# Rattus norvegicus C2cd4c (C2 calcium-dependent domain containing 4C)

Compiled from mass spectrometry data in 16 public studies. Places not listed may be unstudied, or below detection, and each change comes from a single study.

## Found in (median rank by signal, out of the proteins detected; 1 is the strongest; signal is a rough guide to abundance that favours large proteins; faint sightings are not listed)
- medial amygdala  #1300 of 4500 (1 study)
- medial prefrontal cortex  #1400 of 4500 (1 study)
- nucleus accumbens  #1800 of 5900 (2 studies, 1400 to 2200)
- INS-1 cells  #1700 of 5000 (1 study)
- brain  #2500 of 5700 (2 studies, 1800 to 3300)
- hippocampus  #2700 of 6800 (4 studies, 2300 to 3300)
- INS-1E cells  #3600 of 10000 (1 study)
- frontal cortex  #3100 of 5800 (2 studies, 2800 to 3300)
- neurointermediate lobe of pituitary  #4400 of 7800 (1 study)

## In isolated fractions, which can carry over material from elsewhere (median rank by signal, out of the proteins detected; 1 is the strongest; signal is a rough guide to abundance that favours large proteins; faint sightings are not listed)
- brain, synaptic vesicles  #890 of 3200 (1 study)
- INS-1E cells, membranes  #2700 of 9300 (1 study)

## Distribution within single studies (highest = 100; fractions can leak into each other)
- fractions of INS-1E cells: membranes 100, whole 69, nucleus 68, cytoplasm 21

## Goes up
- hippocampus of 8.5-month-old male rats; NHE6 knockout vs wild type: 1.4x (n=7)

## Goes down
- rat INS-1E insulinoma cells; thapsigargin 200 nM (24 h) vs untreated: 1.3x (n=2)

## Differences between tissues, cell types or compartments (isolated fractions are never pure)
- Rattus norvegicus INS-1E cells; cytoplasm vs total lysate: 5.2x lower (n=3)

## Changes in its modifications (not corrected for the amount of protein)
- S264 phosphorylation (D3ZLU0): differentiated rat L6 myotubes; aripiprazole vs untreated: 2.3x higher (n=4)